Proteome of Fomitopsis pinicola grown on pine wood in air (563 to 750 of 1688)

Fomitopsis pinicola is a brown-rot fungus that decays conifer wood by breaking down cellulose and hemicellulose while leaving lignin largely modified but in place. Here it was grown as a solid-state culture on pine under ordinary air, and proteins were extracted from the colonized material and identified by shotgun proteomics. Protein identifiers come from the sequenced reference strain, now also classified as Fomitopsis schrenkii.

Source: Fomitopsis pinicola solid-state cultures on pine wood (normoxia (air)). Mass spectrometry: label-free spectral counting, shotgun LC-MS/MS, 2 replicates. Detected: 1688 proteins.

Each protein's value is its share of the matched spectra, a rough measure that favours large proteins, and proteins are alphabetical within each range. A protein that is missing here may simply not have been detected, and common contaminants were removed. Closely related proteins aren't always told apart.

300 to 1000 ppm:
FOMPIDRAFT_100095 Flavodoxin-like domain-containing protein [S8FHW4]
FOMPIDRAFT_100175 cellulase [S8EE09]
FOMPIDRAFT_100248 SLY1 protein [S8FTQ7]
FOMPIDRAFT_101305 Vacuolar protein sorting/targeting protein 10 [S8F7V6]
FOMPIDRAFT_101352 methionine--tRNA ligase [S8F2C8]
FOMPIDRAFT_1014869 BRO domain-containing protein 1 [S8EG37]
FOMPIDRAFT_101659 Aldehyde dehydrogenase domain-containing protein [S8F5X6]
FOMPIDRAFT_1017327 Lysophospholipase [S8FBN5]
FOMPIDRAFT_1017735 E3 ubiquitin-protein ligase [S8E4N7]
FOMPIDRAFT_102065 Calcium-transporting ATPase [S8F232]
FOMPIDRAFT_1021124 O-methyltransferase family 3 protein [S8FY16]
FOMPIDRAFT_1021156 Translocase of outer membrane 40 kDa subunit [S8G7D9]
FOMPIDRAFT_1021199 NADP-dependent oxidoreductase domain-containing protein [S8EM75]
FOMPIDRAFT_1021221 26S proteasome regulatory subunit 6B homolog [S8EQ68]
FOMPIDRAFT_1021304 Galactokinase [S8FWH7]
FOMPIDRAFT_1021466 26S proteasome regulatory subunit 6A [S8ELN8]
FOMPIDRAFT_1021536 protein-serine/threonine phosphatase [S8FVX8]
FOMPIDRAFT_1021581 Ribosomal protein L22 [S8EQT1]
FOMPIDRAFT_1021680 W2 domain-containing protein [S8EL27]
FOMPIDRAFT_1021900 Uncharacterized protein [S8EGC1]
FOMPIDRAFT_1021945 NADH-cytochrome b5 reductase [S8EGN9]
FOMPIDRAFT_1021960 Hyaluronan/mRNA-binding protein domain-containing protein [S8EJ80]
FOMPIDRAFT_1021967 Metal-dependent protein hydrolase [S8EGS1]
FOMPIDRAFT_1022034 Proteasome subunit alpha type [S8EFK8]
FOMPIDRAFT_1022087 Small GTPase rac1p [S8EI58]
FOMPIDRAFT_1022371 NADP-dependent oxidoreductase domain-containing protein [S8FQ17]
FOMPIDRAFT_1022487 RRM domain-containing protein [S8EIH4]
FOMPIDRAFT_1022546 Protein kinase domain-containing protein [S8EIX3]
FOMPIDRAFT_1022555 Translation initiation factor IF2/IF5 domain-containing protein [S8FPQ8]
FOMPIDRAFT_1022687 Proteasome subunit beta [S8EE17]
FOMPIDRAFT_1022843 Inositol-3-phosphate synthase [S8FW50]
FOMPIDRAFT_1022985 Uncharacterized protein [S8EC81]
FOMPIDRAFT_1022986 Small ribosomal subunit protein uS15 N-terminal domain-containing protein [S8EG86]
FOMPIDRAFT_1023061 DnaJ-domain-containing protein [S8FK32]
FOMPIDRAFT_1023297 dynamin GTPase [S8FT84]
FOMPIDRAFT_1023311 Enoyl reductase (ER) domain-containing protein [S8EDX8]
FOMPIDRAFT_1023536 Rab-GAP TBC domain-containing protein [S8FRZ0]
FOMPIDRAFT_1023641 40S ribosomal protein S15 [S8FR15]
FOMPIDRAFT_1024210 Adenosine kinase [S8E7N0]
FOMPIDRAFT_1024294 Uncharacterized protein [S8FLV7]
FOMPIDRAFT_1024438 RRM domain-containing protein [S8E249]
FOMPIDRAFT_1024442 Actin-like ATPase domain-containing protein [S8E252]
FOMPIDRAFT_1024476 Translation elongation factor EF1B beta/delta subunit guanine nucleotide exchange domain-containing protein [S8E160]
FOMPIDRAFT_1024572 Transcription elongation factor Spt6 [S8E185]
FOMPIDRAFT_1025230 Proteasome subunit beta [S8FEG6]
FOMPIDRAFT_1025378 Bacterial surface antigen (D15) domain-containing protein [S8DZA4]
FOMPIDRAFT_1025419 Yeast cell wall synthesis Kre9/Knh1-like N-terminal domain-containing protein [S8DSU7]
FOMPIDRAFT_1025608 Nucleosome assembly protein [S8F241]
FOMPIDRAFT_1025633 TOG domain-containing protein [S8FB72]
FOMPIDRAFT_1025739 coproporphyrinogen oxidase [S8FAB7]
FOMPIDRAFT_1026007 Aminomethyltransferase [S8F7U3]
FOMPIDRAFT_1026086 Hsp90 chaperone protein kinase-targeting subunit [S8EYZ3]
FOMPIDRAFT_1026234 Dynamin protein dnm1 [S8EXQ4]
FOMPIDRAFT_1026325 Pre-mRNA-splicing factor CLF1 [S8DKH7]
FOMPIDRAFT_1026469 Citrate synthase [S8DQV0]
FOMPIDRAFT_1026494 phenylalanine--tRNA ligase [S8DIW0]
FOMPIDRAFT_1026913 ABC transporter domain-containing protein [S8FY86]
FOMPIDRAFT_1027698 type I protein arginine methyltransferase [S8EPR0]
FOMPIDRAFT_1028149 Nuclear protein localization protein 4 [S8G259]
FOMPIDRAFT_1028257 Mitochondrial presequence protease [S8EFR6]
FOMPIDRAFT_1028322 NAD-binding protein [S8FRX4]
FOMPIDRAFT_1028703 NAD-dependent epimerase/dehydratase domain-containing protein [S8EEI0]
FOMPIDRAFT_1028852 Cytochrome b5 heme-binding domain-containing protein [S8FPH1]
FOMPIDRAFT_1029561 Peptidase A1 domain-containing protein [S8FUX5]
FOMPIDRAFT_1030016 Epoxide hydrolase N-terminal domain-containing protein [S8FI21]
FOMPIDRAFT_1031171 Glucose-methanol-choline oxidoreductase N-terminal domain-containing protein [S8E243]
FOMPIDRAFT_1032108 alcohol dehydrogenase [S8FFE8]
FOMPIDRAFT_1033464 J domain-containing protein [S8F5H5]
FOMPIDRAFT_1035546 Protein kinase domain-containing protein [S8EDT8]
FOMPIDRAFT_1035633 HECT-type E3 ubiquitin transferase [S8FNX7]
FOMPIDRAFT_1037237 Acyl-CoA dehydrogenase NM domain-like protein [S8E1H6]
FOMPIDRAFT_1037244 aldehyde dehydrogenase (NAD(+)) [S8E0X2]
FOMPIDRAFT_1037312 MoaB/Mog domain-containing protein [S8E1X7]
FOMPIDRAFT_1037320 Thioredoxin-like fold domain-containing protein [S8E0R1]
FOMPIDRAFT_1037362 Eukaryotic translation initiation factor 3 subunit M [S8E212]
FOMPIDRAFT_1038255 Structural maintenance of chromosomes protein [S8F320]
FOMPIDRAFT_1038295 Uncharacterized protein [S8DTN6]
FOMPIDRAFT_1039998 Xylose isomerase-like TIM barrel domain-containing protein [S8EI03]
FOMPIDRAFT_1046070 H/ACA ribonucleoprotein complex subunit CBF5 [S8EGJ8]
FOMPIDRAFT_1046867 Amine oxidase domain-containing protein [S8EE94]
FOMPIDRAFT_1047091 UDP-glucuronate decarboxylase [S8FY12]
FOMPIDRAFT_1047580 Uncharacterized protein [S8EE71]
FOMPIDRAFT_1047647 Uncharacterized protein [S8EH59]
FOMPIDRAFT_1048262 Heme haloperoxidase family profile domain-containing protein [S8EAD3]
FOMPIDRAFT_1049163 assimilatory sulfite reductase (NADPH) [S8E7B9]
FOMPIDRAFT_1049291 Band 7 domain-containing protein [S8E828]
FOMPIDRAFT_1049707 L-lactate dehydrogenase (cytochrome) [S8FG25]
FOMPIDRAFT_1050779 Uncharacterized protein [S8E7H3]
FOMPIDRAFT_1051070 Eukaryotic translation initiation factor 5A [S8FKJ4]
FOMPIDRAFT_1052580 PhoD-like phosphatase metallophosphatase domain-containing protein [S8DXM2]
FOMPIDRAFT_1052690 Heme peroxidase [S8DVE2]
FOMPIDRAFT_1053861 Aminotransferase class V domain-containing protein [S8FB42]
FOMPIDRAFT_1057657 Hydantoinase B/oxoprolinase domain-containing protein [S8G3D3]
FOMPIDRAFT_1061956 DUF2264 domain-containing protein [S8E1K3]
FOMPIDRAFT_1062658 Glutathione synthetase [S8F109]
FOMPIDRAFT_1062930 Uncharacterized protein [S8DQJ9]
FOMPIDRAFT_1063307 Uncharacterized protein [S8EX32]
FOMPIDRAFT_1110671 Argininosuccinate lyase [S8ET75]
FOMPIDRAFT_1110795 Rieske domain-containing protein [S8ES04]
FOMPIDRAFT_1113557 sphinganine-1-phosphate aldolase [S8EHW3]
FOMPIDRAFT_1114494 PCI domain-containing protein [S8EG15]
FOMPIDRAFT_1115224 MPN domain-containing protein [S8FR46]
FOMPIDRAFT_1115473 Histidine biosynthesis trifunctional protein [S8EFG9]
FOMPIDRAFT_1116789 Uncharacterized protein [S8FY17]
FOMPIDRAFT_1116844 SCD domain-containing protein [S8EG01]
FOMPIDRAFT_1117410 ClpP/crotonase [S8ED20]
FOMPIDRAFT_1117768 NAD-binding protein [S8FNJ8]
FOMPIDRAFT_1117792 Cystathionine gamma-synthase [S8FNA6]
FOMPIDRAFT_1118218 Methyltransferase type 11 domain-containing protein [S8FMF8]
FOMPIDRAFT_1118373 Uncharacterized protein [S8EBX1]
FOMPIDRAFT_1119813 ABC transporter domain-containing protein [S8EEX5]
FOMPIDRAFT_1126072 NADP-dependent oxidoreductase domain-containing protein [S8FK81]
FOMPIDRAFT_1130215 Ribonucleoside-diphosphate reductase [S8FDH0]
FOMPIDRAFT_1131047 Carboxylic ester hydrolase [S8DU50]
FOMPIDRAFT_1131568 Short/branched chain specific acyl-CoA dehydrogenase, mitochondrial [S8F286]
FOMPIDRAFT_1131812 AB hydrolase-1 domain-containing protein [S8F1X6]
FOMPIDRAFT_1133117 SMP-30/Gluconolactonase/LRE-like region domain-containing protein [S8DNY4]
FOMPIDRAFT_1133438 Phosphoglycerate mutase-like protein [S8DQI7]
FOMPIDRAFT_1133771 NAD(P)-binding domain-containing protein [S8EYY6]
FOMPIDRAFT_1138867 Uncharacterized protein [S8EN94]
FOMPIDRAFT_1142145 DUF1682-domain-containing protein [S8EFJ4]
FOMPIDRAFT_1142154 non-specific serine/threonine protein kinase [S8FRF6]
FOMPIDRAFT_1142619 Glucosidase 2 subunit beta [S8EF42]
FOMPIDRAFT_1142996 Helicase C-terminal domain-containing protein [S8EI76]
FOMPIDRAFT_1145956 Peptidase A1 domain-containing protein [S8E851]
FOMPIDRAFT_1146329 PCI domain-containing protein [S8E7A2]
FOMPIDRAFT_1147349 Enoyl reductase (ER) domain-containing protein [S8FD22]
FOMPIDRAFT_1154568 SRP54-type proteins GTP-binding domain-containing protein [S8ELF9]
FOMPIDRAFT_1157566 Tricalbin [S8G238]
FOMPIDRAFT_1159146 Nucleolar protein 58 [S8FXZ5]
FOMPIDRAFT_1159493 FAD-binding domain-containing protein [S8ED85]
FOMPIDRAFT_1160576 dihydrolipoyllysine-residue succinyltransferase [S8FV18]
FOMPIDRAFT_1162233 Ribosomal protein eL8/eL30/eS12/Gadd45 domain-containing protein [S8E8F3]
FOMPIDRAFT_1162813 Dolichyl-phosphate-mannose--protein mannosyltransferase [S8FH73]
FOMPIDRAFT_1163438 3-hydroxyisobutyrate dehydrogenase [S8E4X5]
FOMPIDRAFT_1163660 J domain-containing protein [S8E3M0]
FOMPIDRAFT_1163698 S-methyl-5'-thioadenosine phosphorylase [S8E3Q6]
FOMPIDRAFT_1164295 SAC domain-containing protein [S8E1N2]
FOMPIDRAFT_1164416 Uncharacterized protein [S8FLH8]
FOMPIDRAFT_1165018 Peptidase M20 dimerisation domain-containing protein [S8E1F0]
FOMPIDRAFT_1165948 HpcH/HpaI aldolase/citrate lyase domain-containing protein [S8E3M1]
FOMPIDRAFT_1166875 Mitogen-activated protein kinase [S8F5X1]
FOMPIDRAFT_1167964 PPM-type phosphatase domain-containing protein [S8DXY5]
FOMPIDRAFT_1169842 Putative peroxiredoxin [S8DNX1]
FOMPIDRAFT_1170056 Fe2OG dioxygenase domain-containing protein [S8DS29]
FOMPIDRAFT_118521 NAD-binding protein [S8E0G7]
FOMPIDRAFT_121769 Trehalase [S8E6J1]
FOMPIDRAFT_129075 Beta-hexosaminidase [S8EE03]
FOMPIDRAFT_129975 NAD-binding protein [S8DQK9]
FOMPIDRAFT_132605 ATPase V1/A1 complex subunit E [S8FIK9]
FOMPIDRAFT_134292 D-lactate dehydrogenase (cytochrome) [S8ESF5]
FOMPIDRAFT_141428 DNA replication licensing factor MCM4 [S8F3R6]
FOMPIDRAFT_145400 Alpha-L-rhamnosidase six-hairpin glycosidase domain-containing protein [S8DQD7]
FOMPIDRAFT_148537 Uncharacterized protein [S8DWI0]
FOMPIDRAFT_149360 DNA replication licensing factor MCM6 [S8FBV0]
FOMPIDRAFT_149416 Ras-GAP domain-containing protein [S8FR93]
FOMPIDRAFT_150158 Phosphoribosylaminoimidazole carboxylase [S8F0B1]
FOMPIDRAFT_154174 DNA replication licensing factor MCM3 [S8EM26]
FOMPIDRAFT_158032 alpha-1,2-Mannosidase [S8DN03]
FOMPIDRAFT_158549 Glucose-methanol-choline oxidoreductase N-terminal domain-containing protein [S8ER84]
FOMPIDRAFT_158855 Succinyl-CoA:3-ketoacid-coenzyme A transferase [S8ELX1]
FOMPIDRAFT_159416 Glutamine-dependent NAD(+) synthetase [S8FI56]
FOMPIDRAFT_159509 NAD-binding protein [S8FL60]
FOMPIDRAFT_160603 Probable quinone oxidoreductase [S8EJ95]
FOMPIDRAFT_161737 V-type proton ATPase subunit a [S8E5Y5]
FOMPIDRAFT_162367 Proteasome subunit beta [S8FA94]
FOMPIDRAFT_38562 Transcription regulator [S8FH70]
FOMPIDRAFT_38932 4-aminobutyrate aminotransferase [S8G2K4]
FOMPIDRAFT_40806 Thioredoxin domain-containing protein [S8EDP7]
FOMPIDRAFT_48306 Glyoxylate reductase [S8DSH8]
FOMPIDRAFT_49484 CipC protein [S8G0A2]
FOMPIDRAFT_50029 Uncharacterized protein [S8DPV5]
FOMPIDRAFT_56577 Aldehyde dehydrogenase domain-containing protein [S8FCR0]
FOMPIDRAFT_62763 NEDD8-activating enzyme E1 regulatory subunit [S8EB36]
FOMPIDRAFT_67446 G-protein alpha subunit [S8ERB1]
FOMPIDRAFT_68212 Dolichyl-diphosphooligosaccharide--protein glycosyltransferase subunit WBP1 [S8ETT8]
FOMPIDRAFT_68442 Protein phosphatase 2A regulatory B subunit [S8FYH2]
FOMPIDRAFT_69178 V-type proton ATPase subunit [S8G4Q9]
FOMPIDRAFT_75197 Dihydrodipicolinate synthetase [S8FWM8]
FOMPIDRAFT_78996 NAD-binding protein [S8DTM9]
FOMPIDRAFT_86274 Protein kinase domain-containing protein [S8EUX0]
FOMPIDRAFT_86917 NADP-dependent oxidoreductase domain-containing protein [S8EHC8]
FOMPIDRAFT_87758 NAD-binding protein [S8FRI0]
FOMPIDRAFT_96258 Trehalase [S8FJS7]
FOMPIDRAFT_97218 Dienelactone hydrolase domain-containing protein [S8E9J1]
FOMPIDRAFT_97689 Uncharacterized protein [S8E459]
FOMPIDRAFT_98772 Gamma-glutamyltranspeptidase [S8EFW9]
PIM1 Lon protease homolog, mitochondrial [S8E9Q2]